## Etfdh (Electron transfer flavoprotein-ubiquinone oxidoreductase, mitochondrial) in Mus musculus [Q921G7] (entries 1 to 260 of 521)

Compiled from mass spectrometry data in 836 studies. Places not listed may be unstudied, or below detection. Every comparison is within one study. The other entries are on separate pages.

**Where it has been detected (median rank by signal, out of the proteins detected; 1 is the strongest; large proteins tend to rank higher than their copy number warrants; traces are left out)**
• gastric epithelial cells; no. 70 of 4400 (1 study)
• right ventricle; no. 80 of 4800 (4 studies, 65 to 110)
• heart left ventricle; no. 63 of 2500 (8 studies, middle half 50 to 80)
• left ventricle; no. 86 of 4700 (6 studies, 55 to 120)
• heart infarct border zone; no. 68 of 2900 (1 study)
• left atrium; no. 110 of 5300 (2 studies, 97 to 120)
• brown adipose tissue; no. 93 of 3800 (12 studies, middle half 79 to 140)
• heart; no. 87 of 3300 (40 studies, middle half 66 to 120)
• cardiomyocytes; no. 66 of 1600 (4 studies, 56 to 100)
• right atrium; no. 130 of 5500 (2 studies, 100 to 150)
• muscle-tendon junction; no. 110 of 3400 (1 study)
• diaphragm; no. 150 of 6100 (1 study)
• kidney tubules; no. 170 of 6100 (2 studies, 130 to 210)
• hepatocytes; no. 150 of 3900 (5 studies, 110 to 680)
• adipose tissue; no. 200 of 6500 (1 study)
• colon epithelium (Mus musculus with Citrobacter rodentium); no. 210 of 6300 (1 study)
• kidney; no. 200 of 4800 (28 studies, middle half 170 to 250)
• primary hepatocytes; no. 220 of 4900 (2 studies, 160 to 290)
• liver; no. 210 of 4400 (98 studies, middle half 150 to 290)
• extensor digitorum longus muscle; no. 190 of 3400 (2 studies, 160 to 220)
• liver sinusoidal endothelial cells; no. 260 of 6500 (1 study)
• submandibular gland; no. 230 of 3900 (1 study)
• gonadal adipose tissue; no. 330 of 6400 (1 study)
• soleus muscle; no. 220 of 2700 (9 studies, middle half 120 to 300)
• quadriceps muscle; no. 240 of 3100 (3 studies, 130 to 480)
• muscle; no. 250 of 3500 (3 studies, 180 to 310)
• colon epithelial cells; no. 300 of 4700 (5 studies, 170 to 2300)
• alveolar type 2 cells; no. 280 of 3700 (1 study)
• rectus femoris muscle; no. 250 of 2700 (1 study)
• kidney (Mus musculus with Mouse kidney parvovirus); no. 230 of 2100 (1 study)
• stomach; no. 440 of 7700 (3 studies, 410 to 1100)
• spinal cord stem cell cultures; no. 360 of 4900 (1 study)
• intestinal epithelial cells; no. 440 of 7300 (1 study)
• kidney glomerulus; no. 500 of 8800 (1 study)
• skeletal muscle; no. 310 of 3200 (17 studies, middle half 150 to 380)
• epididymal white adipose tissue; no. 380 of 4800 (5 studies, 320 to 820)
• pancreatic cancer cells; no. 480 of 7100 (1 study)
• forebrain; no. 500 of 7600 (1 study)
• subcutaneous adipose tissue; no. 460 of 6200 (2 studies, 390 to 530)
• KPK cells; no. 360 of 3700 (1 study)
• podocytes; no. 440 of 5500 (2 studies, 330 to 550)
• gastrocnemius muscle; no. 330 of 3100 (6 studies, 270 to 520)
• reprogrammed hepatocytes; no. 370 of 3800 (1 study)
• kidney cortex; no. 250 of 1700 (2 studies, 230 to 270)
• Y1 cells; no. 350 of 3400 (1 study)
• flexor digitorum brevis muscle; no. 260 of 1700 (1 study)
• glomerulus; no. 410 of 4200 (5 studies, 170 to 1900)
• thoracic aorta; no. 430 of 4400 (2 studies, 220 to 640)
• mesangial cells; no. 390 of 3500 (1 study)
• tibialis anterior muscle; no. 300 of 1900 (4 studies, 200 to 340)
• glomeruli; no. 680 of 9700 (1 study)
• skeletal muscle fibers; no. 280 of 1700 (2 studies, 97 to 460)
• aorta; no. 410 of 3600 (5 studies, 360 to 980)
• KP-1 cells; no. 420 of 3600 (1 study)
• brain endothelial cells; no. 390 of 3100 (7 studies, 230 to 850)
• subcutaneous white adipose tissue; no. 560 of 6100 (3 studies, 350 to 960)
• glomerular endothelial cells; no. 450 of 4000 (1 study)
• small intestine epithelium; no. 470 of 4200 (2 studies, 390 to 550)
• superior mesenteric artery; no. 360 of 2400 (1 study)
• Purkinje cells; no. 370 of 2600 (1 study)
• gonadal white adipocytes; no. 640 of 7600 (1 study)
• dorsal root ganglion; no. 650 of 7900 (3 studies, 290 to 1100)
• cortical cultures (Mus musculus with Human alphaherpesvirus 1); no. 480 of 4100 (1 study)
• ventral tegmental area; no. 430 of 3200 (1 study)
• B16-F10 cells; no. 650 of 7400 (1 study)
• cortical astrocytes; no. 480 of 3900 (2 studies, 280 to 670)
• large intestine; no. 670 of 7300 (1 study)
• triceps brachii muscle; no. 350 of 2000 (1 study)
• back skin dermis; no. 350 of 1900 (1 study)
• cecum; no. 530 of 4200 (1 study)
• liver-recruited macrophages; no. 560 of 4600 (1 study)
• NSC-34 cells; no. 660 of 6300 (1 study)
• ear dermis; no. 370 of 2000 (1 study)
• splenic red pulp macrophages; no. 680 of 6400 (1 study)
• hematopoietic stem cells; no. 610 of 4900 (2 studies, 460 to 760)
• pancreas; no. 610 of 4800 (4 studies, 500 to 860)
• pancreatic islets; no. 680 of 5700 (6 studies, 400 to 920)
• lung fibroblasts; no. 780 of 7100 (1 study)
• mini-oocytes; no. 720 of 6000 (1 study)
• sublingual gland; no. 580 of 3900 (1 study)
• cortical cultures; no. 600 of 4200 (1 study)
• spinal cord neural stem cells; no. 680 of 5400 (1 study)
• visceral adipose tissue; no. 740 of 6300 (2 studies, 480 to 1000)
• thymus; no. 830 of 7800 (3 studies, 780 to 1600)
• hepatoma cells; no. 880 of 8600 (1 study)
• cerebral microvessels; no. 460 of 2300 (1 study)
• GT1-7 cells; no. 580 of 3700 (1 study)
• heart endothelial cells; no. 280 of 820 (1 study)
• peritoneal mast cells; no. 660 of 4700 (1 study)
• circle of Willis; no. 640 of 4000 (1 study)
• type II pneumocytes; no. 410 of 1600 (1 study)
• astrocytes; no. 840 of 6800 (2 studies, 440 to 1200)
• ovary; no. 850 of 6900 (2 studies, 520 to 1200)
• proximal colon; no. 800 of 5900 (1 study)
• small intestine; no. 750 of 5200 (3 studies, 260 to 1200)
• neural stem cells; no. 660 of 4000 (3 studies, 220 to 4000)
• intestinal smooth muscle; no. 330 of 960 (1 study)
• sperm; no. 690 of 4200 (3 studies, 540 to 820)
• osteoclasts; no. 630 of 3400 (1 study)
• B16 cells; no. 820 of 5600 (1 study)
• gonadal white adipose tissue; no. 350 of 1000 (1 study)
• intestine; no. 860 of 6000 (4 studies, 180 to 1500)
• prefrontal cortex; no. 850 of 5600 (4 studies, 660 to 940)
• intestinal crypts; no. 700 of 3800 (2 studies, 560 to 840)
• cardiac outflow tract; no. 910 of 6200 (1 study)
• testis; no. 840 of 5200 (9 studies, middle half 710 to 910)
• distal colon; no. 910 of 6000 (1 study)
• cortical thymic epithelial cells; no. 640 of 2900 (1 study)
• peritoneal exudate cells; no. 810 of 4700 (1 study)
• sciatic nerve; no. 940 of 6400 (5 studies, 730 to 2300)
• mast cells; no. 960 of 6600 (1 study)
• trachea; no. 420 of 1300 (1 study)
• thalamus; no. 850 of 5200 (2 studies, 700 to 1000)
• ileum; no. 740 of 3800 (2 studies, 420 to 1100)
• feces (microbial community with Mus musculus); no. 210 of 310 (1 study)
• tendon; no. 670 of 3000 (2 studies, 220 to 1100)
• liver endothelial cells; no. 790 of 4100 (1 study)
• intestinal organoids; no. 830 of 4600 (3 studies, 740 to 2200)
• striatum; no. 890 of 5200 (8 studies, middle half 790 to 1100)
• corpus callosum; no. 900 of 5100 (2 studies, 760 to 1000)
• hypothalamus; no. 900 of 5000 (8 studies, middle half 820 to 1100)
• peritoneal macrophages; no. 1100 of 6800 (1 study)
• N9 microglia; no. 1000 of 6300 (1 study)
• lung; no. 970 of 5400 (20 studies, middle half 670 to 1400)
• intestinal crypt (Paneth cell-enriched); no. 420 of 1000 (1 study)
• lacrimal gland; no. 520 of 1500 (1 study)
• MH22a cells; no. 1100 of 6300 (1 study)
• cortico-hippocampal neurons; no. 850 of 3800 (1 study)
• cerebellum; no. 930 of 4500 (10 studies, middle half 820 to 990)
• hippocampus; no. 910 of 4200 (44 studies, middle half 660 to 1100)
• paw skin; no. 1200 of 6900 (2 studies, 940 to 1400)
• colon; no. 820 of 3400 (11 studies, middle half 700 to 1100)
• colon absorptive progenitor cells; no. 570 of 1600 (1 study)
• colon enterocytes; no. 540 of 1500 (1 study)
• cerebral cortex; no. 980 of 4800 (14 studies, middle half 740 to 1500)
• skin; no. 1000 of 5400 (2 studies, 570 to 1500)
• olfactory bulb; no. 860 of 3600 (3 studies, 620 to 1700)
• naive CD4+ T cells; no. 840 of 3500 (4 studies, 390 to 1400)
• iKras PDAC cells; no. 1000 of 5100 (1 study)
• LLC cells; no. 1100 of 5500 (1 study)
• lymph node T cells; no. 1200 of 7000 (1 study)
• γδT17 cells; no. 1100 of 6100 (1 study)
• preCFU-E bone marrow progenitors; no. 980 of 4400 (1 study)
• fibroblasts; no. 1200 of 6400 (2 studies, 1000 to 1300)
• T cells; no. 1100 of 5100 (4 studies, 650 to 3200)
• brain; no. 990 of 4400 (43 studies, middle half 730 to 1100)
• mixed forebrain culture; no. 860 of 3300 (1 study)
• jejunum; no. 1000 of 4500 (4 studies, 220 to 1400)
• pulmonary artery smooth muscle cells; no. 720 of 2200 (1 study)
• spinal cord; no. 880 of 3300 (6 studies, 480 to 1100)
• spleen; no. 1300 of 7000 (10 studies, middle half 1000 to 1600)
• microglia; no. 1200 of 6000 (9 studies, middle half 650 to 1300)
• EpH4 cells; no. 660 of 1800 (1 study)
• lung tumor; no. 1100 of 5000 (2 studies, 1000 to 1200)
• kidney medullary cells; no. 1000 of 4200 (1 study)
• abscess interface (Mus musculus with Staphylococcus aureus); no. 740 of 2200 (1 study)
• bone marrow inflammatory monocytes; no. 1300 of 6700 (1 study)
• back skin; no. 970 of 3600 (1 study)
• naive CD8+ T cells; no. 1100 of 4700 (2 studies)
• spleen B cells; no. 1200 of 5900 (2 studies, 1200 to 1300)
• alveolar macrophages; no. 1000 of 4000 (1 study)
• preMegE bone marrow progenitors; no. 1100 of 4200 (1 study)
• colon crypt stem cells; no. 650 of 1600 (1 study)
• mIMCD-3 cells; no. 1200 of 5100 (2 studies, 910 to 1500)
• kidney abscess (Mus musculus with Staphylococcus aureus); no. 790 of 2100 (1 study)
• colon (Mus musculus with Citrobacter rodentium); no. 1200 of 4700 (1 study)
• lineage-negative bone marrow cells; no. 1100 of 4000 (1 study)
• B cells; no. 1300 of 6000 (3 studies, 820 to 1400)
• reticulocytes; no. 780 of 2000 (1 study)
• inhibitory forebrain neurons; no. 1100 of 3800 (1 study)
• CD4+ T cells; no. 1400 of 6600 (8 studies, middle half 1100 to 2000)
• hematopoietic progenitor cells; no. 1400 of 6600 (1 study)
• pelvis; no. 1400 of 6100 (1 study)
• MIN6 cells; no. 1300 of 5600 (2 studies, 800 to 1900)
• bone marrow-derived macrophages; no. 1400 of 6100 (9 studies, middle half 1300 to 2200)
• frontal cortex; no. 1300 of 5400 (2 studies, 960 to 1700)
• skin fibroblasts; no. 1300 of 5400 (1 study)
• bone marrow; no. 1200 of 4400 (4 studies, 630 to 2100)
• intestinal villus; no. 580 of 1000 (1 study)
• hippocampal graft (Homo sapiens with Mus musculus); no. 1600 of 7600 (1 study)
• colon secretory progenitor cells; no. 610 of 1100 (1 study)
• aortic root; no. 900 of 2400 (1 study)
• C2C12 myotubes; no. 1100 of 3700 (4 studies, 710 to 1700)
• hippocampal CA pyramidal cell layer; no. 1100 of 3800 (1 study)
• activated CD4+ T cells; no. 1200 of 4600 (2 studies, 1200 to 1300)
• Paneth cells (Mus musculus with Salmonella enterica); no. 1200 of 4600 (1 study)
• cortical GFP-negative cells; no. 1200 of 3900 (2 studies, 1100 to 1200)
• hippocampal neurons; no. 1600 of 7300 (2 studies, 1500 to 1700)
• Paneth cells; no. 1300 of 4600 (1 study)
• cultured microglia; no. 1600 of 7000 (1 study)
• forearm bone; no. 1500 of 6400 (1 study)
• spleen T cells; no. 1100 of 3300 (1 study)
• forebrain excitatory neurons; no. 1300 of 4700 (1 study)
• dentate gyrus; no. 1200 of 3800 (2 studies, 500 to 1800)
• preosteoclasts; no. 1400 of 5600 (1 study)
• blood basophils; no. 1200 of 3700 (1 study)
• leukemia stem cells; no. 1500 of 6100 (2 studies, 1300 to 1700)
• cultured hippocampal neurons; no. 1300 of 4400 (1 study)
• aortic arch; no. 790 of 1700 (3 studies, 190 to 800)
• skeletal muscle endothelial cells; no. 550 of 810 (1 study)
• blood progenitor cells; no. 1800 of 8300 (1 study)
• spermatogonia; no. 1500 of 5900 (2 studies, 1400 to 1600)
• femur; no. 1600 of 6200 (1 study)
• IMG microglial cells; no. 1800 of 7700 (2 studies, 1400 to 2100)
• lymph node fibroblastic reticular cells; no. 1100 of 2800 (1 study)
• spinal cord macrophages; no. 1900 of 8400 (1 study)
• bone marrow-derived dendritic cells (Mus musculus with Murine coronavirus); no. 1000 of 2600 (1 study)
• calvaria; no. 1400 of 4600 (1 study)
• neuroblastoma tumor; no. 1900 of 8200 (2 studies, 1600 to 2100)
• nucleus pulposus; no. 1300 of 4300 (1 study)
• embryo head; no. 1800 of 7400 (1 study)
• tenocytes; no. 1600 of 6200 (1 study)
• primary neurons; no. 2000 of 9200 (1 study)
• late 2-cell embryo; no. 1500 of 5200 (2 studies, 860 to 2200)
• cortex; no. 1400 of 4200 (3 studies, 1200 to 1500)
• prostate; no. 1200 of 3100 (2 studies, 890 to 1500)
• suprachiasmatic nucleus; no. 820 of 1500 (1 study)
• motor cortex; no. 970 of 2100 (1 study)
• bone marrow monocytes; no. 1400 of 4100 (1 study)
• late 1-cell embryo; no. 1600 of 5200 (2 studies, 880 to 2200)
• embryonic fibroblasts; no. 1600 of 5500 (23 studies, middle half 1400 to 2100)
• lung neutrophils; no. 1400 of 4000 (2 studies, 1000 to 1700)
• pericytes; no. 1500 of 5000 (1 study)
• MII oocytes; no. 1600 of 5200 (2 studies, 1000 to 2200)
• cortical neurons; no. 1600 of 5500 (7 studies, 1400 to 2100)
• morula; no. 1400 of 4300 (2 studies, 710 to 2200)
• Neuro-2a cells; no. 1800 of 6900 (3 studies, 1300 to 1900)
• C2C12 cells; no. 1700 of 6100 (2 studies, 1400 to 2100)
• Hoxb8-derived macrophages; no. 1600 of 5100 (2 studies, 1500 to 1700)
• CD8+ T cells; no. 1800 of 6700 (12 studies, middle half 1100 to 2600)
• RAW264.7 cells; no. 1600 of 5100 (4 studies, 1400 to 1600)
• calvarial osteoblasts; no. 1500 of 4800 (1 study)
• neural retina; no. 1800 of 6200 (2 studies, 840 to 2700)
• marginal zone B cells; no. 1600 of 4900 (1 study)
• splenic marginal zone B cells; no. 1600 of 4900 (1 study)
• colonic mucus; no. 880 of 1500 (1 study)
• spermatocytes; no. 1900 of 7000 (1 study)
• bEnd.3 cells; no. 1700 of 5300 (2 studies, 1300 to 2000)
• natural killer cells; no. 1500 of 4600 (2 studies, 1100 to 2000)
• MutuDC cells; no. 1800 of 6400 (1 study)
• dorsal root ganglion macrophages; no. 990 of 1900 (1 study)
• nucleus accumbens; no. 1000 of 1900 (3 studies, 740 to 1600)
• dentate gyrus granule cell layer; no. 1400 of 3700 (1 study)
• mammary xenograft tumor (Homo sapiens with Mus musculus); no. 2100 of 8100 (1 study)
• Th17 cells; no. 1600 of 4600 (2 studies, 1300 to 1900)
• primary myoblasts; no. 1700 of 5000 (2 studies, 1200 to 2200)
• brainstem; no. 1400 of 3300 (1 study)
• bone marrow pro/pre-B cells; no. 1500 of 4200 (1 study)
• retina; no. 1600 of 4500 (11 studies, middle half 1300 to 2200)
• caudate putamen; no. 920 of 1500 (1 study)
• muscle stem cells; no. 1900 of 5900 (2 studies, 1000 to 2800)
• ventral mesencephalon; no. 950 of 1500 (1 study)
• lung adenocarcinoma cells; no. 1900 of 5500 (1 study)
• ML-1 cells; no. 2100 of 7000 (1 study)
• medial forebrain bundle; no. 970 of 1500 (1 study)
• macrophages; no. 1900 of 5500 (2 studies, 1300 to 2500)
• forepaw; no. 1500 of 3500 (1 study)
• bone marrow-derived dendritic cells; no. 1400 of 2900 (2 studies, 980 to 1800)
• 2-cell embryo; no. 1200 of 2200 (1 study)
• activated B cells; no. 2300 of 7800 (2 studies, 2100 to 2500)